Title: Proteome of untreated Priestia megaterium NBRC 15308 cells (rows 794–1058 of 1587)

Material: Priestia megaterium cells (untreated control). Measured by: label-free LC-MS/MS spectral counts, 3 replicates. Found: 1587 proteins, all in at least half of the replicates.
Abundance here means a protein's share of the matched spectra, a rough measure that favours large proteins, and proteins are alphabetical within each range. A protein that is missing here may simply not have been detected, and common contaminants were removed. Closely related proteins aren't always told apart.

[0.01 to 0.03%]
ablA (L-lysine 2,3-aminomutase); ade (Adenine deaminase); artP (Arginine-binding extracellular protein ArtP); atpB (ATP synthase subunit a); BG04_1008 (UPF0291 protein BG04_1008); BG04_1018 (Aluminum resistance protein); BG04_1028 (Master regulator for biofilm formation); BG04_1070 (YlxR family protein); BG04_1101 (Flagellar FlbD family protein); BG04_1133 (UPF0122 protein BG04_1133); BG04_1200 (Serine-type D-Ala-D-Ala carboxypeptidase); BG04_1209 (Uncharacterized protein); BG04_1223 (YlbF family regulator); BG04_1245 (CheR methyltransferase, SAM binding domain protein); BG04_1263 (Acyltransferase family protein); BG04_1400 (Rhodanese-like domain protein); BG04_1593 (Isochorismatase family protein); BG04_1602 (UPF0297 protein BG04_1602); BG04_1684 (TPR repeat family protein); BG04_1717 (DUF2507 domain-containing protein); BG04_1723 (Enoyl-CoA hydratase); BG04_173 (Bacterial regulatory s, luxR family protein); BG04_176 (Acetyltransferase domain protein); BG04_1799 (GAF domain protein).
BG04_1811 (YtxH domain-containing protein); BG04_1833 (Pseudouridine synthase); BG04_1835 (NAD(FAD)-utilizing dehydrogenase); BG04_1854 (DUF2584 domain-containing protein); BG04_1883 (Mitochondrial biogenesis AIM24 family protein); BG04_191 (Phenazine biosynthesis, PhzF family protein); BG04_1915 (CbiX family protein); BG04_193 (DUF2628 domain-containing protein); BG04_1962 (NifU-like domain protein); BG04_1970 (DUF86 domain-containing protein); BG04_1971 (DUF3055 domain-containing protein); BG04_1972 (DUF1027 domain-containing protein); BG04_1987 (Lipoprotein); BG04_2002 (Putative siderophore transport system ATP-binding protein YusV); BG04_2005 (Periplasmic binding family protein); BG04_2032 (DUF1641 domain-containing protein); BG04_2047 (Lipoprotein); BG04_2052 (Gluconeogenesis factor); BG04_2054 (8-oxo-dGTP diphosphatase); BG04_2096 (DUF2140 family protein); BG04_2106 (Flagellar protein FlgN); BG04_2108 (Putative flagellar protein); BG04_2111 (DegV family protein); BG04_2176 (Acyl-CoA dehydrogenase).
BG04_2179 (Acetyl-CoA C-acetyltransferase); BG04_2184 (DUF1934 domain-containing protein); BG04_2188 (YwhD family protein); BG04_2206 (Bacterial regulatory, Fis family protein); BG04_2217 (Glycosyl transferases group 1 family protein); BG04_2218 (Putative membrane protein); BG04_2239 (Class I SAM-dependent rRNA methyltransferase); BG04_2257 (Cyclic-di-AMP phosphodiesterase); BG04_2296 (Deoxynucleoside kinase); BG04_2325 (Uncharacterized protein); BG04_2338 (ABC transporter permease); BG04_2353 (RNA-binding S4 domain-containing protein); BG04_2401 (Class I SAM-dependent methyltransferase); BG04_2574 (Adenine deaminase); BG04_2702 (ABC transporter family protein); BG04_2709 (Nucleotidyltransferase-like family protein); BG04_2766 (Branched-chain amino acid aminotransferase); BG04_2797 (Pseudouridine synthase); BG04_28 (SDR family oxidoreductase); BG04_2885 (Amidohydrolase); BG04_2976 (Uncharacterized protein); BG04_2980 (Ketopantoate reductase PanE/ApbA family protein); BG04_2991 (Bacterial extracellular solute-binding s, 5 Middle family protein); BG04_2997 (ABC transporter permease).
BG04_3018 (Uncharacterized protein); BG04_310 (DUF1456 family protein); BG04_3102 (Cupin domain protein); BG04_3105 (Acyl-CoA thioesterase); BG04_3127 (Dicarboxylate symporter family protein); BG04_3162 (HAD family hydrolase); BG04_3277 (Gfo/Idh/MocA family oxidoreductase); BG04_3367 (ARD/ARD' family protein); BG04_3386 (DUF87 domain-containing protein); BG04_3387 (Uncharacterized protein); BG04_3389 (Membrane-associated protein TcaA); BG04_3390 (Putative lipoprotein); BG04_3420 (Glycosyl transferases group 1 family protein); BG04_3424 (Glycosyl transferases group 1 family protein); BG04_3426 (Acyltransferase); BG04_3589 (5,10-methylenetetrahydrofolate reductase); BG04_3610 (Chemotaxis protein CheV); BG04_3633 (TrkA family potassium uptake protein); BG04_3639 (Cell-wall binding lipofamily protein); BG04_3660 (Peptidyl-prolyl cis-trans isomerase); BG04_3689 (DUF4264 domain-containing protein); BG04_3711 (Cys/Met metabolism PLP-dependent enzyme family protein); BG04_3719 (Pullulanase); BG04_3752 (DUF2533 family protein).
BG04_3772 (Uncharacterized protein); BG04_3819 (Iron-hydroxamate ABC transporter substrate-binding protein); BG04_3825 (Aldo/keto reductase); BG04_3888 (Aldo/keto reductase); BG04_397 (Cof-type HAD-IIB family hydrolase); BG04_3993 (Uncharacterized protein); BG04_4018 (3-keto-5-aminohexanoate cleavage protein); BG04_4181 (Uncharacterized protein); BG04_4186 (Aldose 1-epimerase); BG04_423 (FeoA domain protein); BG04_4261 (GTP cyclohydrolase II); BG04_4271 (Rhodanese-like domain protein); BG04_4297 (L-threonine-O-3-phosphate decarboxylase); BG04_4306 (GTP-binding protein); BG04_431 (RNA polymerase sigma factor, sigma-70 family protein); BG04_4310 (5'-3' exonuclease); BG04_4376 (DUF8096 domain-containing protein); BG04_4406 (Tannase and feruloyl esterase family protein); BG04_4458 (Gfo/Idh/MocA family oxidoreductase); BG04_4460 (Sugar phosphate isomerase/epimerase); BG04_4465 (Bacterial regulatory s, tetR family protein); BG04_4475 (DUF2187 domain-containing protein); BG04_4477 (Cobalamin biosynthesis CobT VWA domain protein); BG04_4576 (Uncharacterized protein).
BG04_4783 (Putative anti-sigma-factor antagonist); BG04_4811 (Putative NAD(P)H nitroreductase); BG04_4814 (ABC transporter ATP-binding protein); BG04_4832 (3-beta hydroxysteroid dehydrogenase/isomerase family protein); BG04_4868 (Biotin-dependent carboxyltransferase family protein); BG04_4970 (Acetyltransferase domain protein); BG04_4976 (MarR family transcriptional regulator); BG04_5155 (MarR family transcriptional regulator); BG04_5159 (Heme-degrading domain-containing protein); BG04_5211 (SMI1 / KNR4 family protein); BG04_5283 (Acyl-synthetase, LuxE family protein); BG04_5417 (Uncharacterized protein); BG04_5451 (Alpha/beta hydrolase); BG04_5502 (Alpha/beta hydrolase); BG04_5503 (DD-transpeptidase); BG04_5524 (CBS domain protein); BG04_5549 (Glutathionylspermidine synthase family protein); BG04_5566 (AbrB/MazE/SpoVT family DNA-binding domain-containing protein); BG04_5580 (Bacterial regulatory helix-turn-helix, lysR family protein); BG04_5622 (Uncharacterized protein); BG04_5652 (Acetyltransferase family protein); BG04_5653 (D,D-heptose 1,7-bisphosphate phosphatase); BG04_5694 (Class I SAM-dependent methyltransferase); BG04_5696 (DNA / pantothenate metabolism flavofamily protein).
BG04_5725 (Helix-turn-helix family protein); BG04_5863 (Uncharacterized protein); BG04_5883 (MBL fold metallo-hydrolase); BG04_5944 (ABC transporter ATP-binding protein); BG04_5948 (ABC transporter family protein); BG04_5958 (Plasmid stabilization protein); BG04_5991 (Uncharacterized protein); BG04_6 (STAS domain protein); BG04_6022 (MarR family transcriptional regulator); BG04_606 (Hydrolase); BG04_778 (Uncharacterized protein); BG04_798 (Cytochrome P450); BG04_827 (D-cysteine desulfhydrase); BG04_996 (Transcriptional regulatory protein TyrR); bshA (N-acetyl-alpha-D-glucosaminyl L-malate synthase BshA); ccpN (Transcriptional repressor CcpN); clpE (ATP-dependent Clp protease ATP-binding subunit); coaBC (Coenzyme A biosynthesis bifunctional protein CoaBC); coaE (Dephospho-CoA kinase); cobO (Cob(I)yrinic acid a,c-diamide adenosyltransferase); copZ (Copper chaperone); cymR (HTH-type transcriptional regulator CymR); cysC (Adenylyl-sulfate kinase); cysH (Phosphoadenosine phosphosulfate reductase).
dnaB (Replicative DNA helicase); efp (Elongation factor P); fliF (Flagellar M-ring protein); fliM (Flagellar motor switch protein FliM); folD (Bifunctional protein FolD); folP (Dihydropteroate pyrophosphorylase); fruA (PTS fructose transporter subunit IIABC); gcvPA (Probable glycine dehydrogenase (decarboxylating) subunit 1); gcvT (Aminomethyltransferase); glcB (Malate synthase G); glcT (PtsGHI operon antiterminator); hisA (1-(5-phosphoribosyl)-5-[(5-phosphoribosylamino)methylideneamino] imidazole-4-carboxamide isomerase); hisG (ATP phosphoribosyltransferase); holA (DNA polymerase III subunit delta); holB (DNA polymerase III subunit delta); htpX (Peptidase M48 family protein); hxlB (3-hexulose-6-phosphate isomerase); ilvA (L-threonine dehydratase); ilvB (Acetolactate synthase); ispE (4-diphosphocytidyl-2-C-methyl-D-erythritol kinase); kapB (Kinase); leuB (3-isopropylmalate dehydrogenase); leuC (3-isopropylmalate dehydratase large subunit); leuD (3-isopropylmalate dehydratase small subunit).
manA (Mannose-6-phosphate isomerase); menG (Demethylmenaquinone methyltransferase); metA (Homoserine O-acetyltransferase); miaA (tRNA dimethylallyltransferase); minC (Probable septum site-determining protein MinC); mltG (Endolytic murein transglycosylase); mreC (Cell shape-determining protein MreC); mrnC (Mini-ribonuclease 3); msrA (Multifunctional fusion protein); mtnW (2,3-diketo-5-methylthiopentyl-1-phosphate enolase); mtrB (Transcription attenuation protein MtrB); mutL (DNA mismatch repair protein MutL); mutY (Adenine DNA glycosylase); nikA (Nickel ABC transporter, nickel/metallophore periplasmic binding protein); nudF (ADP-ribose pyrophosphatase); nusB (Transcription antitermination protein NusB); pcrB (Heptaprenylglyceryl phosphate synthase); pepD (Aminoacyl-histidine dipeptidase); pheA (Prephenate dehydratase); phoP (Alkaline phosphatase synthesis transcriptional regulatory protein phoP); proV (Glycine betaine/L-proline ABC transporter ATP-binding protein); purC (Phosphoribosylaminoimidazole-succinocarboxamide synthase); purE (N5-carboxyaminoimidazole ribonucleotide mutase); purM (Phosphoribosylformylglycinamidine cyclo-ligase).
purU (Formyltetrahydrofolate deformylase); pxpA (5-oxoprolinase subunit A); qoxC (Quinol oxidase polypeptide III); queE (7-carboxy-7-deazaguanine synthase); rbsB (Periplasmic binding s and sugar binding domain of LacI family protein); rbsK (Ribokinase); rdgB (dITP/XTP pyrophosphatase); recJ (Single-stranded-DNA-specific exonuclease RecJ); ribD (Riboflavin biosynthesis protein RibD); rimP (Ribosome maturation factor RimP); rnc (Ribonuclease 3); rnmV (Ribonuclease M5); rocG (Glutamate dehydrogenase); rpiB (Ribose 5-phosphate isomerase B); rpmB (50S ribosomal protein L28); rpmE (50S ribosomal protein L31); rpsN2 (Small ribosomal subunit protein uS14); rsgA (Small ribosomal subunit biogenesis GTPase RsgA); rsmD (16S rRNA (Guanine(966)-N(2))-methyltransferase RsmD); rsmI (Ribosomal RNA small subunit methyltransferase I); ruvB (Holliday junction ATP-dependent DNA helicase RuvB); scpB (Segregation and condensation protein B); sdaAB (L-serine dehydratase); sepF (Cell division protein SepF).
sftA (DNA translocase FtsK); sigB (RNA polymerase sigma factor SigB); smpB (SsrA-binding protein); speD (S-adenosylmethionine decarboxylase proenzyme); spxA (Regulatory protein Spx); tagH (Teichoic acids export ATP-binding protein TagH); tdk (Thymidine kinase); thiG (Thiazole synthase); thiM (Hydroxyethylthiazole kinase); trmR (tRNA 5-hydroxyuridine methyltransferase); tsaD (tRNA N6-adenosine threonylcarbamoyltransferase); uppP (Undecaprenyl-diphosphatase); uppS (Isoprenyl transferase); uvrB (UvrABC system protein B); xylA (Xylose isomerase); yaaA (S4 domain protein); yabJ (RidA family protein); ybeY (Endoribonuclease YbeY); yceC (Stress response protein SCP2); yfkAB (Radical SAM/CxCxxxxC motif protein YfkAB); yidC (Membrane protein insertase YidC); yjbI (Globin); yrrB (TPR repeat-containing protein yrrB); ytxJ (Bacillithiol system redox-active protein YtxJ).
yvqK (Corrinoid adenosyltransferase).